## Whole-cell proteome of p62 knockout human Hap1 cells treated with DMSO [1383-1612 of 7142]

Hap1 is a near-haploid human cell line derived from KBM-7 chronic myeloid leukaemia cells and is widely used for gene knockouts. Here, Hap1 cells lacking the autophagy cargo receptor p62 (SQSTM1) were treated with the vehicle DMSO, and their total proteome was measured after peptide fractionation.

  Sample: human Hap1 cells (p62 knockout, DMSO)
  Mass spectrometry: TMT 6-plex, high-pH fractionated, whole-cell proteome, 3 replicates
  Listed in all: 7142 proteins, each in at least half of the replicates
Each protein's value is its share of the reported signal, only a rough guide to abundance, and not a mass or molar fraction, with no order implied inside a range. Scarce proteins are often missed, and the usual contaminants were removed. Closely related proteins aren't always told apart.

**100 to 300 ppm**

  A0A1W2PNV4 – Actin-related protein 2/3 complex subunit 1A
  AASS
  ABCC4
  ABI1
  ACADVL
  ACSL1
  ACTR1A
  ADSL
  ADSS2
  AFG2A
  AHCYL1
  ALDH3A2
  ALG5
  ALPL
  ANAPC7
  ANKFY1
  ANO6
  ANXA7
  AP2A2
  AP2M1
  APLP2
  ARGLU1
  ARHGEF7
  ARID3B
  ARMCX3
  ATAD3A
  ATP1B1
  ATP6V0A1
  ATP6V1C1
  ATXN2
  BCL2L2
  BLVRA
  BOP1
  BPNT2
  CA2
  CAPN1
  CAPZA2
  CASK
  CCDC6
  CDC42BPB
  CDK12
  CDKAL1
  CELF1
  CEP55
  CHMP1A
  CLCC1
  CLGN
  CLTB
  COPS4
  CORO1B
  COX15
  CPSF7
  CPT2
  CRKL
  CSTF3
  CTBP2
  CTSD
  CWF19L1
  DDX50
  DHX37
  DLAT
  DNAAF5
  DNAJA3
  DNAJB1
  DYNC1I2
  DYNC1LI2
  DYNLL1
  EBNA1BP2
  EFNB1
  EIF2B4
  EIF3J
  ELAC2
  ELOB
  ELP2
  EPHA2
  EPHX1
  EPS15
  ERCC6L
  EXOC4
  FADS1
  FAF1
  FDPS
  FKBP8
  FMR1
  FN3K
  GNL1
  GOLGA5
  GORASP2
  GPS1
  GTF3C4
  H2BC21/H2BC3/H2BC17/…
  HADHB
  HCCS
  HGS
  HINT1
  IDH3B
  JUP
  KPNA3
  LACTB
  LEMD2
  LNPEP
  LRBA
  LSG1
  MAOA
  MAP7D1
  MAT2B
  MAVS
  MORF4L2
  NAA25
  NAMPT
  NDC1
  NDUFB10
  NDUFB6
  NDUFS3
  NMT1
  NUCB2
  NUDT5
  NUF2
  NUP88
  ORC3
  OTUB1
  PAF1
  PALLD
  PAPSS1
  PARN
  PCF11
  PCID2
  PCNP
  PDE12
  PDHB
  PDLIM1
  PEBP1
  PHF2
  PIR
  PLCL2
  PLRG1
  PMPCA
  PMPCB
  PODXL
  PPP2CA
  PPP2R2A
  PPP4R2
  PQBP1
  PRC1
  PRPF31
  PSMA5
  PSMD10
  PSMD12
  PTGES2
  PUS7
  PXN
  RAB18
  RAB2A
  RAD21
  RBM34
  RCN2
  RDH11
  RETSAT
  REXO4
  RFC4
  RNF2
  RNH1
  RPL27A
  RPL29
  RPRD2
  RPS23
  RPS27
  RPS28
  RSF1
  S100A10
  SAMHD1
  SCAF11
  SCYL2
  SDF4
  SDHA
  SEC16A
  SEC24C
  SERPINB6
  SFXN1
  SHTN1
  SKIC8
  SLC25A11
  SLC38A5
  SLC4A7
  SLC7A5
  SMU1
  SNRPD3
  SNX2
  SOAT1
  SPECC1L
  SPTY2D1
  SQLE
  SRM
  SRSF11
  SRSF6
  STOML2
  STRBP
  SUN2
  TAOK1
  TBC1D15
  TBL3
  THUMPD3
  TIMM50
  TMSB4X
  TMTC3
  TMX3
  TNPO3
  TOPBP1
  TSG101
  TTC4
  TTLL12
  TUBB6
  TWF2
  U2AF1
  UBAP2
  UBE2N/UBE2NL
  UBR5
  UBR7
  UBXN7
  UTP18
  VASP
  VPS13C
  WDR12
  WDR18
  WDR36
  WDR82
  WLS
  XPNPEP1
  ZC3H4
  ZRANB2